Title: VATB2 (Vacuolar proton pump subunit B), Salmo salar

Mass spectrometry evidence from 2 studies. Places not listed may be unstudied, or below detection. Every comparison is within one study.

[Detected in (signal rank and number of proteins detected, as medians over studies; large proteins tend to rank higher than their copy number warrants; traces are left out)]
  cerebellum — #120 of 9300 (1 study)
  telencephalon — #130 of 9700 (1 study)
  optic tectum — #140 of 9400 (1 study)
  medulla oblongata — #170 of 9100 (1 study)
  pituitary gland — #240 of 9400 (1 study)
  skin mucus — #360 of 860 (1 study)